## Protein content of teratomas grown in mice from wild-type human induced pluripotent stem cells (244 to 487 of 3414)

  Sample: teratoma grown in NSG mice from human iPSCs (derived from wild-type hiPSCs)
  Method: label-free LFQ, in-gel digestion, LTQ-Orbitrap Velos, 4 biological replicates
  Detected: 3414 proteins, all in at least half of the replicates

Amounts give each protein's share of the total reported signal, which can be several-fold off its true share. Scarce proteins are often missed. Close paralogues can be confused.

rank,symbol,accession,name,share (%),found_in
244,CCT8,P50990,T-complex protein 1 subunit theta,0.077,4/4
245,H1-0,P07305,Histone H1.0,0.077,4/4
246,SAR1A,Q9NR31,Small COPII coat GTPase SAR1A,0.076,4/4
247,RPL6,Q02878,Large ribosomal subunit protein eL6,0.076,4/4
248,CUTA,O60888,Protein CutA,0.076,4/4
249,CRYBB1,P53674,Beta-crystallin B1,0.075,4/4
250,CLIC1,O00299,Chloride intracellular channel protein 1,0.075,4/4
251,RPS2,P15880,Small ribosomal subunit protein uS5,0.075,4/4
252,LMNB1,P20700,Lamin-B1,0.075,4/4
253,PAFAH1B2,P68402,Platelet-activating factor acetylhydrolase IB subunit alpha2,0.075,4/4
254,ATP5MG,O75964,"ATP synthase F(0) complex subunit g, mitochondrial",0.074,4/4
255,UCHL1,P09936,Ubiquitin carboxyl-terminal hydrolase isozyme L1,0.074,4/4
256,RPA3,P35244,Replication protein A 14 kDa subunit,0.073,4/4
257,PAFAH1B3,Q15102,Platelet-activating factor acetylhydrolase IB subunit alpha1,0.073,4/4
258,DSTN,P60981,Destrin,0.072,4/4
259,RANBP1,P43487,Ran-specific GTPase-activating protein,0.072,4/4
260,RPS14,P62263,Small ribosomal subunit protein uS11,0.072,4/4
261,MTPN,P58546,Myotrophin,0.072,4/4
262,TPT1,P13693,Translationally-controlled tumor protein,0.072,4/4
263,RPL21,P46778,Large ribosomal subunit protein eL21,0.071,4/4
264,RPL13,P26373,Large ribosomal subunit protein eL13,0.071,4/4
265,XRCC6,P12956,X-ray repair cross-complementing protein 6,0.071,4/4
266,FABP7,O15540,"Fatty acid-binding protein, brain",0.071,4/4
267,SNRPF,P62306,Small nuclear ribonucleoprotein F,0.071,4/4
268,RPS4X,P62701,"Small ribosomal subunit protein eS4, X isoform",0.07,4/4
269,ATP5PO,P48047,"ATP synthase peripheral stalk subunit OSCP, mitochondrial",0.069,4/4
270,MT-CO2,P00403,Cytochrome c oxidase subunit 2,0.069,4/4
271,ANXA1,P04083,Annexin A1,0.069,4/4
272,GANAB,Q14697,Neutral alpha-glucosidase AB,0.069,4/4
273,PHGDH,O43175,D-3-phosphoglycerate dehydrogenase,0.068,4/4
274,FKBP2,P26885,Peptidyl-prolyl cis-trans isomerase FKBP2,0.068,4/4
275,YWHAH,Q04917,14-3-3 protein eta,0.068,4/4
276,CAPZA1,P52907,F-actin-capping protein subunit alpha-1,0.067,4/4
277,COTL1,Q14019,Coactosin-like protein,0.067,4/4
278,DYNLL1,P63167,"Dynein light chain 1, cytoplasmic",0.067,4/4
279,SEPTIN7,Q16181,Septin-7,0.067,4/4
280,SUMO2,P61956,Small ubiquitin-related modifier 2,0.067,4/4
281,TUFM,P49411,"Elongation factor Tu, mitochondrial",0.067,4/4
282,UBE2L3/UBE2L5,P68036,Ubiquitin-conjugating enzyme E2 L3,0.067,4/4
283,KPNB1,Q14974,Importin subunit beta-1,0.066,4/4
284,PRDX3,P30048,"Thioredoxin-dependent peroxide reductase, mitochondrial",0.066,4/4
285,PIN4,Q9Y237,Peptidyl-prolyl cis-trans isomerase NIMA-interacting 4,0.066,4/4
286,LSM4,Q9Y4Z0,U6 snRNA-associated Sm-like protein LSm4,0.066,4/4
287,MYL12B,O14950,Myosin regulatory light chain 12B,0.065,4/4
288,RPL10A,P62906,Large ribosomal subunit protein uL1,0.065,4/4
289,MSN,P26038,Moesin,0.065,4/4
290,LRRC59,Q96AG4,Leucine-rich repeat-containing protein 59,0.065,4/4
291,RPL35A,P18077,Large ribosomal subunit protein eL33,0.065,4/4
292,GPI,P06744,Glucose-6-phosphate isomerase,0.065,4/4
293,DDAH2,O95865,Putative hydrolase DDAH2,0.064,4/4
294,PSMC6,P62333,26S proteasome regulatory subunit 10B,0.064,4/4
295,FTL,P02792,Ferritin light chain,0.064,4/4
296,POTEE,Q6S8J3,POTE ankyrin domain family member E,0.064,4/4
297,RAB7A,P51149,Ras-related protein Rab-7a,0.063,4/4
298,RPL12,P30050,Large ribosomal subunit protein uL11,0.063,4/4
299,RPS23,P62266,Small ribosomal subunit protein uS12,0.063,3/4
300,CCT2,P78371,T-complex protein 1 subunit beta,0.063,4/4
301,SEPTIN2,Q15019,Septin-2,0.063,4/4
302,NDUFA4,O00483,Cytochrome c oxidase subunit NDUFA4,0.062,4/4
303,RBM3,P98179,RNA-binding protein 3,0.062,4/4
304,PGRMC1,O00264,Membrane-associated progesterone receptor component 1,0.062,4/4
305,PPA1,Q15181,Inorganic pyrophosphatase,0.062,4/4
306,CCT4,P50991,T-complex protein 1 subunit delta,0.062,4/4
307,UBE2V2,Q15819,Ubiquitin-conjugating enzyme E2 variant 2,0.062,3/4
308,ACP1,P24666,Low molecular weight phosphotyrosine protein phosphatase,0.062,4/4
309,MACROH2A2,Q9P0M6,Core histone macro-H2A.2,0.061,4/4
310,FAU,P62861,Ubiquitin-like FUBI-ribosomal protein eS30 fusion protein,0.061,4/4
311,MATR3,P43243,Matrin-3,0.061,4/4
312,SCP2,P22307,Sterol carrier protein 2,0.061,4/4
313,CNN1,P51911,Calponin-1,0.061,2/4
314,TALDO1,P37837,Transaldolase,0.06,4/4
315,SYNE1,Q8NF91,Nesprin-1,0.06,3/4
316,CBX3,Q13185,Chromobox protein homolog 3,0.06,4/4
317,CCT3,P49368,T-complex protein 1 subunit gamma,0.06,4/4
318,DAD1,P61803,Dolichyl-diphosphooligosaccharide--protein glycosyltransferase subunit DAD1,0.06,4/4
319,TXNDC5,Q8NBS9,Thioredoxin domain-containing protein 5,0.06,4/4
320,SLIRP,Q9GZT3,"SRA stem-loop-interacting RNA-binding protein, mitochondrial",0.059,4/4
321,ENY2,Q9NPA8,Transcription and mRNA export factor ENY2,0.059,4/4
322,C3,P01024,Complement C3,0.059,4/4
323,SNRPG/SNRPGP15,P62308,Small nuclear ribonucleoprotein G,0.059,4/4
324,ALDOC,P09972,Fructose-bisphosphate aldolase C,0.059,4/4
325,CP,P00450,Ceruloplasmin,0.059,4/4
326,OGN,P20774,Mimecan,0.059,4/4
327,CKAP4,Q07065,Cytoskeleton-associated protein 4,0.059,4/4
328,SUB1,P53999,Activated RNA polymerase II transcriptional coactivator p15,0.059,4/4
329,RPL15,P61313,Large ribosomal subunit protein eL15,0.058,4/4
330,FUS,P35637,RNA-binding protein FUS,0.058,4/4
331,APEX1,P27695,DNA repair nuclease/redox regulator APEX1,0.058,4/4
332,ANP32B,Q92688,Acidic leucine-rich nuclear phosphoprotein 32 family member B,0.058,4/4
333,FTH1,P02794,Ferritin heavy chain,0.058,4/4
334,GNAI2,P04899,Guanine nucleotide-binding protein G(i) subunit alpha-2,0.058,4/4
335,AHCY,P23526,Adenosylhomocysteinase,0.058,4/4
336,ACTR3,P61158,Actin-related protein 3,0.057,4/4
337,RPL10,P27635,Large ribosomal subunit protein uL16,0.057,4/4
338,VDAC3,Q9Y277,Non-selective voltage-gated ion channel VDAC3,0.057,4/4
339,PSMA7,O14818,Proteasome subunit alpha type-7,0.057,4/4
340,PFDN1,O60925,Prefoldin subunit 1,0.057,4/4
341,GOT2,P00505,"Aspartate aminotransferase, mitochondrial",0.056,4/4
342,UGDH,O60701,UDP-glucose 6-dehydrogenase,0.056,4/4
343,HMGB3,O15347,High mobility group protein B3,0.056,4/4
344,FN1,P02751,Fibronectin,0.056,4/4
345,SELENOH,Q8IZQ5,Selenoprotein H,0.056,4/4
346,XRCC5,P13010,X-ray repair cross-complementing protein 5,0.056,4/4
347,ATP5ME,P56385,"ATP synthase F(0) complex subunit e, mitochondrial",0.056,4/4
348,PHB1,P35232,Prohibitin 1,0.056,4/4
349,TUBB6,Q9BUF5,Tubulin beta-6 chain,0.055,4/4
350,DHX9,Q08211,ATP-dependent RNA helicase A,0.055,4/4
351,SRSF9,Q13242,Serine/arginine-rich splicing factor 9,0.055,4/4
352,MAP1B,P46821,Microtubule-associated protein 1B,0.055,4/4
353,SNU13,P55769,NHP2-like protein 1,0.055,4/4
354,TKT,P29401,Transketolase,0.054,4/4
355,RPL8,P62917,Large ribosomal subunit protein uL2,0.054,4/4
356,HINT2,Q9BX68,Adenosine 5'-monophosphoramidase HINT2,0.054,4/4
357,HNRNPDL,O14979,Heterogeneous nuclear ribonucleoprotein D-like,0.054,4/4
358,ANP32E,Q9BTT0,Acidic leucine-rich nuclear phosphoprotein 32 family member E,0.054,4/4
359,COL6A2,P12110,Collagen alpha-2(VI) chain,0.054,4/4
360,ADH5,P11766,Alcohol dehydrogenase class-3,0.054,4/4
361,MYDGF,Q969H8,Myeloid-derived growth factor,0.054,4/4
362,ELAVL1,Q15717,ELAV-like protein 1,0.054,4/4
363,IGF2BP1,Q9NZI8,Insulin-like growth factor 2 mRNA-binding protein 1,0.054,4/4
364,YWHAB,P31946,14-3-3 protein beta/alpha,0.053,4/4
365,PSAT1,Q9Y617,Phosphoserine aminotransferase,0.053,4/4
366,RPLP2,P05387,Large ribosomal subunit protein P2,0.053,4/4
367,PSMB3,P49720,Proteasome subunit beta type-3,0.052,4/4
368,SSR4,P51571,Translocon-associated protein subunit delta,0.052,4/4
369,CANX,P27824,Calnexin,0.052,4/4
370,PTGES3,Q15185,Prostaglandin E synthase 3,0.052,4/4
371,PSPC1,Q8WXF1,Paraspeckle component 1,0.052,4/4
372,RPL13A,P40429,Large ribosomal subunit protein uL13,0.052,4/4
373,COL12A1,Q99715,Collagen alpha-1(XII) chain,0.052,4/4
374,LSM2,Q9Y333,U6 snRNA-associated Sm-like protein LSm2,0.051,4/4
375,RUVBL1,Q9Y265,RuvB-like 1,0.051,4/4
376,PSMB4,P28070,Proteasome subunit beta type-4,0.051,4/4
377,EIF1,P41567,Eukaryotic translation initiation factor 1,0.051,4/4
378,EIF5A/EIF5AL1,P63241,Eukaryotic translation initiation factor 5A-1,0.051,4/4
379,PCNA,P12004,Proliferating cell nuclear antigen,0.051,4/4
380,ATP6V1G1,O75348,V-type proton ATPase subunit G 1,0.05,4/4
381,DHX15,O43143,ATP-dependent RNA helicase DHX15,0.05,4/4
382,C1QBP,Q07021,"Complement component 1 Q subcomponent-binding protein, mitochondrial",0.05,4/4
383,CAND1,Q86VP6,Cullin-associated NEDD8-dissociated protein 1,0.05,4/4
384,RAC1,P63000,Ras-related C3 botulinum toxin substrate 1,0.05,4/4
385,ISYNA1,Q9NPH2,Inositol-3-phosphate synthase 1,0.05,4/4
386,CDC42,P60953,Cell division control protein 42 homolog,0.05,4/4
387,ASPN,Q9BXN1,Asporin,0.05,4/4
388,VCL,P18206,Vinculin,0.049,4/4
389,PSMB5,P28074,Proteasome subunit beta type-5,0.049,4/4
390,PSMA5,P28066,Proteasome subunit alpha type-5,0.049,4/4
391,TXNDC17,Q9BRA2,Thioredoxin domain-containing protein 17,0.049,3/4
392,BHMT,Q93088,Betaine--homocysteine S-methyltransferase 1,0.049,4/4
393,DDOST,P39656,Dolichyl-diphosphooligosaccharide--protein glycosyltransferase 48 kDa subunit,0.049,4/4
394,ACTR1A,P61163,Alpha-centractin,0.049,4/4
395,PSMD11,O00231,26S proteasome non-ATPase regulatory subunit 11,0.048,4/4
396,RPL31,P62899,Large ribosomal subunit protein eL31,0.048,4/4
397,DDT/DDTL,P30046,D-dopachrome decarboxylase,0.048,4/4
398,VAT1,Q99536,Synaptic vesicle membrane protein VAT-1 homolog,0.048,4/4
399,PAICS,P22234,Bifunctional phosphoribosylaminoimidazole carboxylase/phosphoribosylaminoimidazole succinocarboxamide synthetase,0.047,4/4
400,TCP1,P17987,T-complex protein 1 subunit alpha,0.047,4/4
401,SEC31A,O94979,Protein transport protein Sec31A,0.047,4/4
402,PRMT1,Q99873,Protein arginine N-methyltransferase 1,0.047,4/4
403,TMED10,P49755,Transmembrane emp24 domain-containing protein 10,0.047,4/4
404,DBI,P07108,Acyl-CoA-binding protein,0.047,4/4
405,DECR1,Q16698,"2,4-dienoyl-CoA reductase [(3E)-enoyl-CoA-producing], mitochondrial",0.047,4/4
406,YBX1,P67809,Y-box-binding protein 1,0.046,4/4
407,PLS3,P13797,Plastin-3,0.046,4/4
408,ALDH7A1,P49419,Alpha-aminoadipic semialdehyde dehydrogenase,0.046,4/4
409,RCN1,Q15293,Reticulocalbin-1,0.046,4/4
410,ILF3,Q12906,Interleukin enhancer-binding factor 3,0.046,4/4
411,RPN2,P04844,Dolichyl-diphosphooligosaccharide--protein glycosyltransferase subunit 2,0.046,4/4
412,RPL26L1,Q9UNX3,Ribosomal protein uL24-like,0.046,4/4
413,ALDH2,P05091,"Aldehyde dehydrogenase, mitochondrial",0.046,4/4
414,SNRPN/SNRPB,P63162,Small nuclear ribonucleoprotein-associated protein N,0.045,4/4
415,RPS6,P62753,Small ribosomal subunit protein eS6,0.045,4/4
416,SF3B6,Q9Y3B4,Splicing factor 3B subunit 6,0.045,4/4
417,HSPA9,P38646,"Stress-70 protein, mitochondrial",0.045,4/4
418,STIP1,P31948,Stress-induced-phosphoprotein 1,0.045,4/4
419,CYB5R3,P00387,NADH-cytochrome b5 reductase 3,0.045,4/4
420,PGLS,O95336,6-phosphogluconolactonase,0.045,4/4
421,RPN1,P04843,Dolichyl-diphosphooligosaccharide--protein glycosyltransferase subunit 1,0.045,4/4
422,RPL4,P36578,Large ribosomal subunit protein uL4,0.045,4/4
423,EIF4H,Q15056,Eukaryotic translation initiation factor 4H,0.044,4/4
424,GRHPR,Q9UBQ7,Glyoxylate reductase/hydroxypyruvate reductase,0.044,4/4
425,TXNL1,O43396,Thioredoxin-like protein 1,0.044,4/4
426,TSN,Q15631,Translin,0.044,4/4
427,NPEPPS,P55786,Puromycin-sensitive aminopeptidase,0.044,4/4
428,HINT1,P49773,Adenosine 5'-monophosphoramidase HINT1,0.044,3/4
429,HPRT1,P00492,Hypoxanthine-guanine phosphoribosyltransferase,0.043,4/4
430,RPL34,P49207,Large ribosomal subunit protein eL34,0.043,2/4
431,NASP,P49321,Nuclear autoantigenic sperm protein,0.043,4/4
432,CAPZB,P47756,F-actin-capping protein subunit beta,0.043,4/4
433,RPL38,P63173,Large ribosomal subunit protein eL38,0.043,4/4
434,GLOD4,Q9HC38,Glyoxalase domain-containing protein 4,0.043,4/4
435,FABP3,P05413,"Fatty acid-binding protein, heart",0.042,4/4
436,PCBD1,P61457,Pterin-4-alpha-carbinolamine dehydratase,0.042,4/4
437,CS,O75390,"Citrate synthase, mitochondrial",0.042,4/4
438,RPL18A,Q02543,Large ribosomal subunit protein eL20,0.042,4/4
439,VPS35,Q96QK1,Vacuolar protein sorting-associated protein 35,0.042,4/4
440,PPP1CA,P62136,Serine/threonine-protein phosphatase PP1-alpha catalytic subunit,0.042,4/4
441,SPTAN1,Q13813,"Spectrin alpha chain, non-erythrocytic 1",0.042,4/4
442,PSMA2,P25787,Proteasome subunit alpha type-2,0.042,4/4
443,ARPC3,O15145,Actin-related protein 2/3 complex subunit 3,0.042,4/4
444,TLN1,Q9Y490,Talin-1,0.041,4/4
445,ELOC,Q15369,Elongin-C,0.041,4/4
446,ARPC2,O15144,Actin-related protein 2/3 complex subunit 2,0.041,4/4
447,COPS3,Q9UNS2,COP9 signalosome complex subunit 3,0.041,4/4
448,PSMB1,P20618,Proteasome subunit beta type-1,0.041,4/4
449,IDH1,O75874,Isocitrate dehydrogenase [NADP] cytoplasmic,0.041,4/4
450,DBN1,Q16643,Drebrin,0.041,4/4
451,MAGOHB,Q96A72,Protein mago nashi homolog 2,0.041,4/4
452,UBE2I,P63279,SUMO-conjugating enzyme UBC9,0.041,4/4
453,MYL1,P05976,"Myosin light chain 1/3, skeletal muscle isoform",0.041,4/4
454,CRYBB2,P43320,Beta-crystallin B2,0.041,4/4
455,CRYBA4,P53673,Beta-crystallin A4,0.041,4/4
456,TRIM28,Q13263,Transcription intermediary factor 1-beta,0.04,4/4
457,ACOT13,Q9NPJ3,Acyl-coenzyme A thioesterase 13,0.04,4/4
458,SRSF2,Q01130,Serine/arginine-rich splicing factor 2,0.04,4/4
459,ST13/ST13P4/ST13P5,P50502,Hsc70-interacting protein,0.04,4/4
460,WARS1,P23381,"Tryptophan--tRNA ligase, cytoplasmic",0.04,4/4
461,CNDP2,Q96KP4,Cytosolic non-specific dipeptidase,0.04,4/4
462,DCX,O43602,Neuronal migration protein doublecortin,0.04,4/4
463,RPL5,P46777,Large ribosomal subunit protein uL18,0.04,4/4
464,TARDBP,Q13148,TAR DNA-binding protein 43,0.04,4/4
465,BOLA2,Q9H3K6,BolA-like protein 2,0.039,4/4
466,PSMA3,P25788,Proteasome subunit alpha type-3,0.039,4/4
467,AP2S1,P53680,AP-2 complex subunit sigma,0.039,3/4
468,CRYAB,P02511,Alpha-crystallin B chain,0.039,4/4
469,ACTR2,P61160,Actin-related protein 2,0.039,4/4
470,GLO1,Q04760,Lactoylglutathione lyase,0.039,4/4
471,TAGLN2,P37802,Transgelin-2,0.038,4/4
472,ARF4,P18085,ADP-ribosylation factor 4,0.038,4/4
473,CIRBP,Q14011,Cold-inducible RNA-binding protein,0.038,4/4
474,ATIC,P31939,Bifunctional purine biosynthesis protein ATIC,0.038,4/4
475,ESD,P10768,S-formylglutathione hydrolase,0.038,4/4
476,GSTM3,P21266,Glutathione S-transferase Mu 3,0.037,4/4
477,PRPS1,P60891,Ribose-phosphate pyrophosphokinase 1,0.037,4/4
478,RAB2A,P61019,Ras-related protein Rab-2A,0.037,4/4
479,NONO,Q15233,Non-POU domain-containing octamer-binding protein,0.037,4/4
480,KHSRP,Q92945,Far upstream element-binding protein 2,0.037,4/4
481,ARL3,P36405,ADP-ribosylation factor-like protein 3,0.037,4/4
482,SERPINB6,P35237,Serpin B6,0.037,4/4
483,CSNK2A1/CSNK2A3,P68400,Casein kinase II subunit alpha,0.037,4/4
484,S100A10,P60903,Protein S100-A10,0.037,4/4
485,DDX17,Q92841,Probable ATP-dependent RNA helicase DDX17,0.037,4/4
486,GMFB,P60983,Glia maturation factor beta,0.037,4/4
487,PDCD6,O75340,Programmed cell death protein 6,0.037,4/4